== rplC Large ribosomal subunit protein uL3, Staphylococcus aureus ==

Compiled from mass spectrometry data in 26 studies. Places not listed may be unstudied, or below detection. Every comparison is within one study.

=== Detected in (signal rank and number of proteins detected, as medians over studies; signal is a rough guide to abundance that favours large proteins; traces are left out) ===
  cultured cells	#84 of 1300 (21 studies, middle half 52 to 170)

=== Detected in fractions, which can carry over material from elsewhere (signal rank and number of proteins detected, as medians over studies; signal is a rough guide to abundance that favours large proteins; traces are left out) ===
  cultured cells, cytoplasm	#76 of 730 (1 study)
  cultured cells, culture medium	#86 of 550 (2 studies, 61 to 110)
  cultured cells, cell surface	#89 of 560 (3 studies, 34 to 130)

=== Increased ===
  nanopillar surface NW-850-5 vs smooth titanium control surface — Staphylococcus aureus Newman cells recovered from titanium discs after 24 h — 1.4x (n=3)
  monensin-resistant mutant 2 vs susceptible parent strain — Staphylococcus aureus USA300 JE2 strains grown in Mueller-Hinton broth — 1.3x (n=2)
  monensin-resistant mutant 4 vs susceptible parent strain — Staphylococcus aureus USA300 JE2 strains grown in Mueller-Hinton broth — 1.4x (n=2)
  SS1045B (0.5 uM, 18 h) vs DMSO vehicle — culture supernatant (secretome) of methicillin-resistant Staphylococcus aureus MRSA-1369 grown in chemically defined medium — 1.8x (n=3)

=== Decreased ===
  3.13 µM I16 vs DMSO, exponential phase — Staphylococcus aureus NCTC 8325 cultures in exponential growth phase — 1.6x (n=3)
  6 µM L15 (5 h) vs DMSO — Staphylococcus aureus USA300 Lac (JE2) cells — 2.3x (n=4)
  cefazolin (16 µg/mL) vs untreated — Staphylococcus aureus USA300 JE2 cultures in BHI broth — 2.1x (n=3)
  growth on bovine serum vs growth on BHI — Staphylococcus aureus JE2 (MRSA) cultures grown on agar — 1.7x (n=5)
  growth in milk vs growth on BHI — Staphylococcus aureus JE2 (MRSA) cultures grown on agar — 1.6x (n=5)

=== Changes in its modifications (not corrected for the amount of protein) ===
  S153 phosphorylation (Q2FW06): acidic pH 5.5 vs pH 7.4, wild type — Staphylococcus aureus NCTC 8325 cells — 4x higher (n=4)
  S158 phosphorylation (Q2FW06): acidic pH 5.5 vs pH 7.4, wild type — Staphylococcus aureus NCTC 8325 cells — 3.7x higher (n=4)
  S161 phosphorylation (Q2FW06): stp deletion vs wild type — Staphylococcus aureus cultures exposed to acidic DMEM — 3.3x higher (n=4)
  S161 phosphorylation (Q2FW06): stp deletion vs wild type, both at pH 5.5 — Staphylococcus aureus NCTC 8325 cells — 3.3x higher (n=4)
  S161 phosphorylation (Q2FW06): acidic pH 5.5 vs pH 7.4, wild type — Staphylococcus aureus NCTC 8325 cells — 5.4x higher (n=4)
  Y68 phosphorylation (Q2FW06): stp deletion vs wild type — Staphylococcus aureus cultures exposed to acidic DMEM — quantified only in wild type (n=4)